# PNMA family member 2 (Pnma2), Rattus norvegicus

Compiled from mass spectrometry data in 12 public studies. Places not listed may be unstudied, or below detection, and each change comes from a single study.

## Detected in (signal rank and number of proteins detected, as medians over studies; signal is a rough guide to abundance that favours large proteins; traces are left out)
• neurointermediate lobe of pituitary | #2500 of 7400 (2 studies, 1800 to 3300)
• INS-1E cells | #3700 of 10000 (1 study)
• INS-1 cells | #2800 of 4600 (1 study)
• hippocampus | #3700 of 8000 (3 studies, 2100 to 4400)
• cultured neuronal cells | #3300 of 6300 (1 study)
• medial amygdala | #3100 of 4500 (1 study)
• heart primordium | #4300 of 7200 (1 study)

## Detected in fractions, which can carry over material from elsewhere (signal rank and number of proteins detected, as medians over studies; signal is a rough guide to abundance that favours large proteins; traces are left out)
• INS-1E cells, cytoplasm | #1800 of 6800 (1 study)

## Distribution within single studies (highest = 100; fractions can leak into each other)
• fractions of INS-1E cells: cytoplasm 100, whole 34, nucleus 21, membranes 5

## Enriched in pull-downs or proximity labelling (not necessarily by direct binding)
• AKAP2 immunoprecipitation vs control IgG — anti-AKAP2 immunoprecipitations from primary rat cardiac fibroblasts — quantified only in AKAP2 IP (n=3)

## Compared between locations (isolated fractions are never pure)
• synaptic vesicle fraction vs synaptosome fraction — Rattus norvegicus brain — quantified only in Synaptic vesicles (n=3)
• cytoplasm vs total lysate — Rattus norvegicus INS-1E cells — 2-fold higher (n=3)
• membrane fraction vs total lysate — Rattus norvegicus INS-1E cells — 8-fold lower (n=3)
• nucleus vs total lysate — Rattus norvegicus INS-1E cells — 1.6-fold lower (n=3)